== Clec1b, C-type lectin domain family 1 member B in Mus musculus [Q9JL99] ==

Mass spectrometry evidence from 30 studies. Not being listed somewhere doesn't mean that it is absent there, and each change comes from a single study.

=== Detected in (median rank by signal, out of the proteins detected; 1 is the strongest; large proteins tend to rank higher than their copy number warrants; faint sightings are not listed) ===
* splenic red pulp macrophages: rank 1900 of 6400 (1 study)
* bone marrow inflammatory monocytes: rank 2100 of 6700 (1 study)
* liver-recruited macrophages: rank 2100 of 4600 (1 study)
* spleen: rank 3200 of 8200 (6 studies, 2200 to 4400)
* lineage-negative bone marrow cells: rank 2200 of 4000 (1 study)
* bone marrow: rank 3400 of 7600 (2 studies, 3000 to 3700)
* liver sinusoidal endothelial cells: rank 3500 of 6500 (1 study)
* liver endothelial cells: rank 2800 of 4100 (1 study)
* liver: rank 3800 of 7600 (8 studies, middle half 3600 to 4800)
* lung: rank 4200 of 7000 (5 studies, 1200 to 5200)
* femur: rank 4100 of 6200 (1 study)
* forearm bone: rank 4400 of 6400 (1 study)

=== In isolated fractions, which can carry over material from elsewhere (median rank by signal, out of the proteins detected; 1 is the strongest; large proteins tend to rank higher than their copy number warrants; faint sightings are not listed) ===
* blood serum, extracellular vesicles (Mus musculus with Leishmania infantum): rank 67 of 280 (1 study)
* blood plasma, extracellular vesicles: rank 160 of 670 (1 study)

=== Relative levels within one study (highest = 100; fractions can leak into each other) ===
* lung 100
* spleen 100, bone marrow 76, lung 49

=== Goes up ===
* C26 tumour-bearing cachexia vs PBS control, both vehicle-treated [liver of adult male CD2F1 mice]: quantified only in cachexia vehicle (n=4)
* fast food-mimicking diet vs low-fat diet, both at 22 °C for 24 weeks [liver of adult male mice]: 6.2-fold (n=6)
* 4 weeks vs 1 week of age [spleen of C57BL/6J mice]: 2.4-fold (n=10)

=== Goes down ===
* hepatocyte Tsc1 knockout with RagA GTP vs wild type [livers of adult female mice after 24 h fasting]: 1.4-fold (n=4)
* bleomycin-induced fibrosis at day 28 vs healthy day 0 [lung tissue of mice]: 2-fold (n=4)
* 24 h 2D culture of primary hepatocytes vs whole liver [primary hepatocytes isolated from liver of adult male C57BL/6NTac mice and 2D-cultured vs liver of adult male C57BL/6NTac mice]: quantified only in Liver (n=8)

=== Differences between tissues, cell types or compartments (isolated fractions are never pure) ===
* lung vs kidney [Mus musculus]: quantified only in lung (n=3)